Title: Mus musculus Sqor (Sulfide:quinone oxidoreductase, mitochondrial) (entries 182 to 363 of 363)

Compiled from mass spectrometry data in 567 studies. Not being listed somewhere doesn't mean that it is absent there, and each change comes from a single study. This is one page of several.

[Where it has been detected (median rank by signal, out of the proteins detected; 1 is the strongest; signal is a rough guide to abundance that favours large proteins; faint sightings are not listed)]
soleus muscle | rank 2200 of 4900 (4 studies, 1800 to 2600)
T cells | rank 2300 of 5100 (2 studies, 2100 to 2500)
3T3-L1 adipocytes | rank 1700 of 3000 (1 study)
femur | rank 2600 of 6200 (1 study)
hypothalamus | rank 2700 of 6700 (4 studies, 1900 to 4000)
lung adenocarcinoma cells | rank 2400 of 5500 (1 study)
ovary | rank 2800 of 6900 (2 studies, 1800 to 3700)
skin | rank 2500 of 5400 (2 studies, 1200 to 3800)
LLC cells | rank 2500 of 5500 (1 study)
MEF cells | rank 2400 of 5100 (1 study)
brain | rank 2800 of 6100 (19 studies, middle half 2400 to 3100)
cerebellum | rank 2900 of 6000 (7 studies, 1700 to 3600)
Y1 cells | rank 2200 of 3400 (1 study)
retina | rank 3000 of 6100 (2 studies, 2400 to 3600)
LM3 cells | rank 2900 of 5800 (1 study)
corpus callosum | rank 2600 of 4500 (1 study)
muscle-tendon junction | rank 2300 of 3400 (1 study)
naive CD8+ T cells | rank 2600 of 4300 (1 study)
muscle stem cells | rank 3100 of 5900 (2 studies, 2200 to 4000)
round spermatids | rank 3000 of 5200 (1 study)
cortical cultures (Mus musculus with Human alphaherpesvirus 1) | rank 2700 of 4100 (1 study)
CD8 T cells | rank 3600 of 7000 (4 studies, 3000 to 4600)
nucleus accumbens | rank 3200 of 5400 (1 study)
hippocampus | rank 3400 of 5800 (19 studies, middle half 2700 to 4000)
striatum | rank 3800 of 7200 (4 studies, 3100 to 4800)
neuroblastoma tumor | rank 4200 of 8200 (2 studies, 3700 to 4800)
midbrain | rank 3300 of 5100 (1 study)
spinal cord stem cell cultures | rank 3300 of 4900 (1 study)
cerebral cortex | rank 4100 of 6900 (6 studies, 3300 to 4600)
embryonic stem cells | rank 4000 of 6400 (3 studies, 2300 to 4700)
cardiac outflow tract | rank 4200 of 6200 (1 study)
cortex | rank 4400 of 6700 (1 study)
mini-oocytes | rank 4200 of 6000 (1 study)
hippocampal neurons | rank 5300 of 8000 (1 study)

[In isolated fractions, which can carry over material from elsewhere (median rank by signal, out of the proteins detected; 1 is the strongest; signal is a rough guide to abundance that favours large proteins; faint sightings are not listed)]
urinary bladder, integral membranes | rank 97 of 1800 (1 study)
lung, integral membranes | rank 130 of 2200 (1 study)
kidney, extracted fraction | rank 160 of 2300 (1 study)
kidney tubular epithelial cells, mitochondria | rank 120 of 1400 (1 study)
kidney, integral membranes | rank 140 of 1700 (1 study)
kidney, mitochondria | rank 180 of 1600 (1 study)
liver, cytoplasm | rank 420 of 6600 (1 study)
bone marrow, membranes | rank 480 of 8500 (1 study)
small intestinal epithelial cells, membranes | rank 410 of 6400 (1 study)
intestinal organoids, mitochondria | rank 270 of 2700 (1 study)
heart, decellularized extracellular matrix | rank 280 of 2600 (1 study)
spleen, integral membranes | rank 290 of 2200 (1 study)
intestine, integral membranes | rank 280 of 1900 (1 study)
liver, mitochondria | rank 300 of 1900 (6 studies, 220 to 680)
heart, membranes | rank 430 of 3800 (2 studies, 400 to 460)
skeletal muscle, mitochondria | rank 230 of 1000 (1 study)
brain microvessels, microvascular fragments | rank 730 of 9100 (1 study)
heart, integral membranes | rank 260 of 1100 (1 study)
primary hepatocytes, insoluble fraction | rank 380 of 2200 (1 study)
heart, mitochondria | rank 330 of 1400 (5 studies, 180 to 450)
brown adipose tissue, mitochondria | rank 600 of 4300 (1 study)
iKras PDAC cells, OOPS organic phase | rank 500 of 2800 (1 study)
liver, nuclear extract | rank 830 of 6500 (1 study)
heart left ventricle, soluble fraction | rank 650 of 3800 (1 study)
kidney, nuclear extract | rank 1000 of 7200 (1 study)
gastrocnemius muscle, soluble fraction | rank 870 of 4300 (1 study)
liver, extracellular matrix | rank 720 of 2800 (1 study)
lung, nuclear extract | rank 1300 of 7400 (1 study)
mesothelial cells, membranes | rank 1200 of 6000 (1 study)
brown adipocytes, mitochondria | rank 930 of 3200 (1 study)
GT1-7 cells, mitochondria | rank 980 of 3400 (1 study)
bone marrow neutrophils, neutrophil extracellular traps (Mus musculus with SFTS virus) | rank 1100 of 4200 (1 study)
brain and spinal cord, myelin | rank 1200 of 4400 (1 study)
C2C12 cells, cytoplasm | rank 1600 of 6900 (1 study)

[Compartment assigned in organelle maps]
mitochondrion | kidney, liver, tibialis anterior muscle, RAW264.7 cells

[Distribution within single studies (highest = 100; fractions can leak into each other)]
kidney 100, liver 69, brain 17
kidney 100, lung 26, thymus 2, spleen 1
tendon 100, muscle-tendon junction 16, skeletal muscle 10
microglia 100, cultured microglia 89, BV-2 cells 11
kidney 100, liver 63, brain 20
large intestine 100, stomach 43, lung 29, kidney 26, down to brain 5
paw skin 100, sciatic nerve 74, dorsal root ganglion 34, dorsal spinal cord 22
cerebellum 100, septum 85, tectum 58, striatum 50, down to frontal cortex 31
fractions of 4T1 cells: blebbisomes 100, motile vesicles 28, 2800 g pellet 6, large extracellular vesicles 5

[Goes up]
Myc knockout vs control — splenic follicular B cells from mice, sorted and activated in culture with anti-IgM and IL-4 for 24 h — 2× (n=3)
4 weeks vs 1 week of age — brain of C57BL/6J mice — 2.2× (n=9)
cold (6 °C) for 24 h vs thermoneutrality (30 °C) — crude mitochondrial fraction from brown adipose tissue of adult mice — 1.6× (n=3)
cold (6 °C) for 3 days vs thermoneutrality (30 °C) — crude mitochondrial fraction from brown adipose tissue of adult mice — 1.9× (n=3)
cold (6 °C) for 7 days vs thermoneutrality (30 °C) — crude mitochondrial fraction from brown adipose tissue of adult mice — 3.9× (n=3)
Zbed6 knockout vs wild type — C2C12 mouse myoblast cells — 2.7×
24 h starvation vs untreated — cultured Kras-driven mouse cancer cells (PMXS vector control line) — 1.4× (n=3)
SGC-0946 vs DMSO — mouse CD8 T cells activated and expanded in culture for 8 days — 1.9× (n=4)
lysolecithin lesion at 7 dpi vs no injection — corpus callosum of mice — 2× (n=4)
lysolecithin lesion at 14 dpi vs no injection — corpus callosum of mice — 2.3× (n=5)
CYLD-deficient vs wild-type, day 3 of reprogramming — mouse embryonic fibroblasts and early iPSC colonies during reprogramming with Yamanaka factors — 2.3× (n=3)
Elp3 knockout vs control, both DMSO — mouse EPP2 pancreatic cancer cells with doxycycline-induced Cas9 — 1.9× (n=5)
Ctu1 knockout vs control, both with 50 nM rapamycin — mouse EPP2 pancreatic cancer cells with doxycycline-induced Cas9 — 2.3× (n=5)
Elp3 knockout vs control, both with 50 nM rapamycin — mouse EPP2 pancreatic cancer cells with doxycycline-induced Cas9 — 2.4× (n=5)
50 nM rapamycin (40 h) vs DMSO in Ctu1 knockout cells — mouse EPP2 pancreatic cancer cells with doxycycline-induced Cas9 — 2.2× (n=5)
50 nM rapamycin (40 h) vs DMSO in Elp3 knockout cells — mouse EPP2 pancreatic cancer cells with doxycycline-induced Cas9 — 1.8× (n=5)
medium from Atg7 knockout adipocytes vs medium from wild type adipocytes, both on high-fat diet — medium conditioned for 24 h by gonadal white adipose tissue adipocytes from high-fat-diet-fed mice — 1.6× (n=4)
differentiated enterocyte-like state (Wnt inhibition with IWP-2) vs crypt-like state (Wnt stimulation with CHIR99021) — mini-gut organoids grown from mouse Lgr5+ intestinal stem cells in Matrigel — 2.2× (n=3)
differentiated (Wnt inhibition, IWP-2) vs crypt-like (Wnt stimulation, CHIR99021) — mini-gut organoids grown in Matrigel from mouse Lgr5+ intestinal stem cells — 2.2× (n=3)
4-OHT-induced Cdk8 deletion (Cdk8/19 knockout) vs ethanol vehicle — small intestinal organoids from VillinCreER T2 Cdk8 flox/flox Cdk19 knockout mice — 1.8× (n=3)
4 weeks vs 1 week of age — kidney of C57BL/6J mice — 3.6× (n=10)
Slc33a1 knockout with empty vector vs Slc33a1 cDNA add-back — Slc33a1 knockout KPK mouse lung cancer cells — 1.3× (n=3)
Slc6a6 (TauT) knockout vs wild type — Lin-negative leukemia stem cells sorted from spleens of leukemic mice — 4.3× (n=5)
DEN-induced tumor vs saline-treated liver — mitochondria isolated from liver of adult C3H/HeJ mice — 2.3× (n=8)
DEN-induced tumor vs nontumor tissue of DEN-treated mice — mitochondria isolated from liver of adult C3H/HeJ mice — 1.8× (n=9)
SEKI melanoma xenograft cachexia vs tumour-free controls, females — liver of BALB/c nude mice — 1.5× (n=2)
IMT vs vehicle, both on a chow diet — liver tissue of adult male C57BL/6N mice on a chow diet — 3× (n=3)
IMT vs vehicle, both on a high-fat diet — liver tissue of adult male C57BL/6N mice on a high-fat diet — 3.4× (n=3)
IMT vs vehicle, both on a chow diet — ultrapure mitochondria isolated from liver of adult male C57BL/6N mice on a chow diet — 2.9× (n=3)
IMT vs vehicle, both on a high-fat diet — ultrapure mitochondria isolated from liver of adult male C57BL/6N mice on a high-fat diet — 2.7× (n=3)
hepatocyte Tsc1 knockout with RagA GTP vs wild type — livers of adult female mice after 24 h fasting — 1.7× (n=4)
liver-specific Lonp1 knockout vs wild type — liver of mice — 1.8× (n=3)
arachidonic acid-rich ARASCO oil diet vs standard HFFC diet, in Faah S268D knock-in mice — liver of adult mice fed a high-fat, high-fructose, high-cholesterol (HFFC) diet — 1.5× (n=7)
long-acting glucagon analogue vs vehicle, chow diet — liver of mice — 1.5× (n=4)
osmotic stress (sucrose 450 mosm/L, 24 h) vs control medium, both mock transfected — mouse embryonic fibroblast (MEF) cells — 1.8× (n=5)
4F mini-oocytes (day 21) vs in vivo fully grown oocytes — oocyte-like cells (mini-oocytes) induced in culture from mouse embryonic stem cells vs fully grown oocytes collected from ovaries of mice — 5.1× (n=3)
8F mini-oocytes (day 21) vs in vivo fully grown oocytes — oocyte-like cells (mini-oocytes) induced in culture from mouse embryonic stem cells vs fully grown oocytes collected from ovaries of mice — 7.1× (n=3)
round spermatids vs late diplotene spermatocytes — sorted male germ cells from mouse testis — quantified only in Round spermatids (n=3)
14-week-old vs 4-week-old females — sciatic nerve of C57BL/6J mice — 1.8× (n=3)
early pachytene vs zygotene spermatocytes — sorted male germ cells from mouse testis — 2.2× (n=3)
human aromatase overexpression (AROM+) vs wild type — testis of 11-month-old male mice — 1.8× (n=3)

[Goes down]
GATA-2 -77 enhancer mutant vs wild type — FACS-sorted blood progenitor cells from mice — 4.8× (n=3)
Acly shRNA knockdown vs control — mouse C3H10T1/2 cells — 2× (n=3)
CD3/CD28 stimulation for 48 h vs not stimulated, Foxk1 knockout — CD8+ T cells from wild-type mice — 5.1× (n=4)
day 3 vs day 0 of reprogramming, wild-type — mouse embryonic fibroblasts and early iPSC colonies during reprogramming with Yamanaka factors — 2.5× (n=3)
day 3 vs day 0 of reprogramming, CYLD-deficient — mouse embryonic fibroblasts and early iPSC colonies during reprogramming with Yamanaka factors — 1.7× (n=3)
Clpp knockout vs control, both with non-targeting siRNA — immortalized mouse embryonic fibroblasts — quantified only in control (n=3)
COX10 knockout vs wild type — gastrocnemius muscle of adult male mice — 5.1× (n=3)
heterozygous Chchd10 mutant knock-in vs wild type — heart tissue of mice — 1.4× (n=4)
cardiac-specific Cox10 knockout vs wild type — heart of young mice — 2× (n=5)
Mterf4 knockout vs control — Percoll-purified mitochondria from hearts of mice — 1.6× (n=4)
Lrpprc knockout vs control — Percoll-purified mitochondria from hearts of mice — 3.3× (n=3)
interleukin-4 (24 h) vs untreated, in wild type cells — immortalized adult-derived mouse microglial (IMG) cells — 1.6× (n=3)
interleukin-4 (24 h) vs untreated, in Kdm5b knockout cells — immortalized adult-derived mouse microglial (IMG) cells — 1.5× (n=3)
Pam3CSK4 priming then transfected lipid IVa vs untreated — immortalized bone-marrow-derived macrophages from mice — 2.1× (n=3)
LPS (6 h) vs untreated — immortalized mouse macrophages (wild type) — 1.7× (n=3)
LPS (6 h) vs untreated, in MARCKS knockout cells — immortalized mouse macrophages with CRISPR MARCKS knockout — 1.7× (n=3)
LPS (24 h) vs untreated, in MARCKS knockout cells — immortalized mouse macrophages with CRISPR MARCKS knockout — 1.6× (n=3)
unilateral ureteral obstruction vs sham operation — kidney of adult mice — 2.5× (n=5)
sepsis-associated acute kidney injury vs sepsis without kidney injury, both 24 h after LPS — kidney of adult male C57BL/6 mice — 1.6× (n=6)
high-fat diet, L-NAME and chronic hypoxia vs standard chow diet — left ventricle of adult mice — 1.7× (n=5)
high-fat diet vs normal chow diet — liver of adult male C57BL/6J mice — 2.2× (n=2)
Neisseria OMVs (50 µg/mL, 24 h) vs PBS — mouse macrophages in culture — 1.5× (n=3)
low arginine vs normal arginine medium, both with DMSO — mouse MBEC4 brain microvascular endothelial cells — 1.6× (n=3)
APP NL-G-F knock-in vs wild type, 6 months old — CD11b-positive microglia isolated from cerebrum of mice — 1.7× (n=3)
APP NL-G-F knock-in vs wild type, 12 months old — CD11b-positive microglia isolated from cerebrum of mice — 1.8× (n=3)
24 h activation with anti-CD3/CD28 vs resting, young mice — naive CD4+ T cells purified from spleens of mice — 4.6× (n=3)
beta-cell Vps41 knockout vs floxed control — pancreatic islets of female mice — 1.8× (n=3)
voluntary wheel running vs sedentary, female mice at ZT16 — quadriceps muscle of young mice — 1.5× (n=3)
Ube2h conditional knockout (Vav1-Cre) vs wild type — sorted blood reticulocytes of mice — 1.6× (n=3)
Maea conditional knockout (Vav1-Cre) vs wild type — sorted blood reticulocytes of mice — 2.3× (n=2)
high-fat diet, L-NAME and chronic hypoxia vs standard chow diet — right ventricle of adult mice — 1.9× (n=4)
high-fat diet vs control diet — visceral white adipose tissue of adult male C57BL/6 mice — 2.4× (n=6)
high-fat diet in low responders vs control diet — visceral white adipose tissue of adult male C57BL/6 mice — 1.9× (n=6)

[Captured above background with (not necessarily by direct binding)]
Twinkle-K320E-APEX2 vs empty vector — APEX2 proximity-labelling streptavidin pull-downs from mouse C2C12 myoblasts — quantified only in K320E-APEX2 (n=3)
ATG7(2) pull-down vs empty vector pull-down — anti-FLAG pull-downs from Atg7 knockout mouse embryonic fibroblasts — 28× (n=3)
HA ribosome pull-down vs control without HA, sham surgery — TRAP eluates from hearts of RiboTag mice — 2× (n=4)
photocatalyst CAT-S labeling vs no-catalyst control — streptavidin pull-downs of mitochondrial proximity-labeled proteins from dissociated kidney cells of healthy C57BL/6 mice — 2.9× (n=3)
TRF2 ChIP vs IgG ChIP — ChIP pull-downs of crosslinked chromatin from mouse liver — 4.6× (n=4)
GST-Zfp697 pull-down vs GST alone — GST pull-downs from nuclear extracts of livers of adult male C57BL/6N mice — quantified only in GST-Zfp697 (n=3)
HA-mGBP2 pull-down vs empty vector pull-down, both infected with Toxoplasma gondii ME49 for 2 h — anti-HA pull-downs from IFN-γ-stimulated mGBP2-knockout mouse embryonic fibroblasts — 3.2× (n=5)

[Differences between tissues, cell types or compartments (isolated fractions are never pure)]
MoVes vs large EVs — extracellular vesicles from mouse 4T1 breast cancer cells — 5.1× higher (n=3)
CD11b-high vs CD11b-low precursors, both from control mice — Mus musculus bone marrow monocytes — 1.5× higher (n=4)
brain capillary fraction vs whole brain lysate — Mus musculus — 6.5× higher (n=4)
isolated brain endothelial cells vs full brain tissue — Mus musculus — 8.3× higher (n=4)
cerebellum vs frontal cortex — Mus musculus — 3.2× higher (n=8)
GFP-positive interneurons vs GFP-negative cells, both from sham mice — Mus musculus — 3.6× lower (n=6)
GFP-positive interneurons vs GFP-negative cells, both sham — Mus musculus — 12× lower (n=6)
distal vs proximal colon epithelium — Mus musculus — 1.5× lower (n=4)
crypt region (Paneth cell-enriched) vs smooth muscle — laser-capture microdissected regions of mouse small intestine — 3.7× lower (n=3)
villi vs crypts, both pair-fed — Mus musculus — 2.5× higher (n=7)
kidney vs brain — Mus musculus — 5.8× higher (n=2)
kidney vs brain — Mus musculus — 4.9× higher (n=2)
Lgr5-high cells vs Lgr5-low cells — Mus musculus — 1.5× lower (n=12)
lobule layer 8 vs lobule layer 1 — hepatocytes sorted by CD73 and E-cadherin from mouse liver — 2.4× higher (n=5)
liver vs brain — Mus musculus — 4× higher (n=2)
liver vs brain — Mus musculus — 3.2× higher (n=2)
lung vs kidney — Mus musculus — 4.3× lower (n=3)
sorted mast cells vs total peritoneal exudate cells — Mus musculus — 2.2× lower (n=6)
type IIb vs type I fibers — myosin-heavy-chain-immunolabeled, laser-microdissected skeletal muscle fibers from soleus and tibialis anterior of wild-type mice — 19× higher (n=15)
type IIx vs type IIb fibers — myosin-heavy-chain-immunolabeled, laser-microdissected skeletal muscle fibers from soleus and tibialis anterior of wild-type mice — 3.5× lower (n=13)
epithelial cell-enriched fraction vs whole jejunum tissue — Mus musculus — 1.8× higher (n=9)
tendon vs central muscle — soleus muscle of mice, dissected into parts — 9.8× higher (n=4)
thymus vs spleen — Mus musculus — 5.3× higher (n=3)